**MRPL9 (Large ribosomal subunit protein uL3m) in Saccharomyces cerevisiae**

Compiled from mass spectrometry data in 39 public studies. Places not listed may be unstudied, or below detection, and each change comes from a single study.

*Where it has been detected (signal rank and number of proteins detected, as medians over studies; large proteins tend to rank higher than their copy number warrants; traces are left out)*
cultured cells [rank 2000 of 3800 (29 studies, middle half 1400 to 2300)]

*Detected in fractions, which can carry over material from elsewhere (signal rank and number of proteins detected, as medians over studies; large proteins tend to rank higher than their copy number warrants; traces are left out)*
cultured cells, mitochondria [rank 370 of 2600 (5 studies, 160 to 780)]

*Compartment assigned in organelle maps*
mitochondrion [yeast cells]

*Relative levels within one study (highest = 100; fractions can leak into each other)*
fractions of cultured cells: 3,000 g pellet 100, 1,000 g pellet 87, 6,000 g pellet 28

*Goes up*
ethanol vs glucose as carbon source, wild type — Saccharomyces cerevisiae cells — 3.2-fold (n=4)

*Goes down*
nitrogen limitation (C/N 30) vs carbon limitation — Saccharomyces cerevisiae chemostat cultures at dilution rate 0.2 per hour — 1.4-fold (n=2)
nitrogen limitation (C/N 50) vs carbon limitation — Saccharomyces cerevisiae chemostat cultures at dilution rate 0.2 per hour — 1.5-fold (n=2)
10 h vs 0 h in sporulation medium — diploid SK1 budding yeast cells — 1.8-fold (n=3)

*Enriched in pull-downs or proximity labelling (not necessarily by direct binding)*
HA-PUB1 WT pull-down vs background control pull-down — anti-HA pull-downs from Saccharomyces cerevisiae cell lysates — 65-fold (n=5)
HA-PUB1 mutant N pull-down vs background control pull-down — anti-HA pull-downs from Saccharomyces cerevisiae cell lysates — 21-fold (n=5)
Prp43-TAP pull-down vs untagged control pull-down — TAP pull-downs from Saccharomyces cerevisiae BY4741 cells grown in YPD — quantified only in Prp43-TAP (n=4)
FLAG-tagged Jlp2 pull-down vs HA-tagged Jlp2 control — anti-FLAG pull-downs from Saccharomyces cerevisiae cells — 7-fold (n=4)
Phb2-FLAG pull-down vs untagged wild-type control, LDS elution — anti-FLAG pull-downs from lysed mitochondria of Saccharomyces cerevisiae — 4.2-fold (n=3)